**CHLRE_09g407700v5, Uncharacterized protein in Chlamydomonas reinhardtii**

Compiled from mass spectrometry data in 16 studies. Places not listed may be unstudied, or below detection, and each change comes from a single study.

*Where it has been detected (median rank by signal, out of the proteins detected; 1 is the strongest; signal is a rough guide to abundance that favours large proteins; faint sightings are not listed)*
- cultured cells [rank 540 of 2400 (14 studies, middle half 300 to 710)]

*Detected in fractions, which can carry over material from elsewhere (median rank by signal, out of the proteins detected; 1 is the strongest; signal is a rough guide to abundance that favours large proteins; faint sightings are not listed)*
- cilia [rank 140 of 1100 (1 study)]
- cultured cells, membranes [rank 200 of 1800 (1 study)]

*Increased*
- very low CO2 (24 h) vs high CO2, in wild type, in Chlamydomonas reinhardtii CC-4349 cells grown photoautotrophically: 2.3× (n=6)
- very low CO2 (24 h) vs high CO2, in CP12 deletion mutant, in Chlamydomonas reinhardtii CC-4349 cells grown photoautotrophically: 1.8× (n=6)